Title: MBS2, Protein METHYLENE BLUE SENSITIVITY 2, Arabidopsis thaliana [Q9FFD8]

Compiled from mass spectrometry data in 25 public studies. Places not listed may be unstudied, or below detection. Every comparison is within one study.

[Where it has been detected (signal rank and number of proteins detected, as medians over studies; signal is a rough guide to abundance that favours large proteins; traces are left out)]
cell suspension culture	#520 of 4800 (1 study)
cultured cells	#880 of 3100 (2 studies, 210 to 1500)
rosette	#1400 of 3800 (3 studies, 1000 to 2700)
whole plant	#1900 of 4900 (3 studies, 1900 to 2700)
seedling	#1800 of 4300 (5 studies, 1300 to 3300)
dry seed	#1600 of 2800 (1 study)
mature pollen	#1900 of 3700 (1 study)
shoot	#2100 of 3800 (2 studies, 2000 to 2100)
root	#2800 of 6100 (4 studies, 1800 to 5000)
seed	#4100 of 7800 (1 study)

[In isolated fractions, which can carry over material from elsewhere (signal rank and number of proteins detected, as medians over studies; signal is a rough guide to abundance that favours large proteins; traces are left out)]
chloroplasts	#1100 of 3700 (1 study)
seed, monosomes	#1500 of 6300 (1 study)

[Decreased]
seeds of Arabidopsis thaliana accession Cvi-0 vs seeds of Arabidopsis thaliana accession Col-0; Cvi-0 vs Col-0, imbibed seeds, monosomal fraction: 2.5× (n=3)
Arabidopsis thaliana Col-0 plants; carbon starvation vs control with carbon: 2.3× (n=4)
Arabidopsis thaliana Col-0 plants; nitrogen starvation vs control with nitrogen: 4.5× (n=4)
Arabidopsis thaliana plants; nitrogen starvation vs control with nitrogen, in atg5 knockout: 4.3× (n=4)
Arabidopsis thaliana plants; carbon starvation vs control with carbon, in atg7 knockout: 1.5× (n=4); this study has 3 more such comparisons

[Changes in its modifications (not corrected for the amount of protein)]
K72 ubiquitination (K-ε-GG) (Q9FFD8): 10-day-old Arabidopsis thaliana seedlings; dexamethasone (10 µM, 6 h, VND7 induction) vs mock, in VND7-VP16-GR line: 1.6× higher (n=4)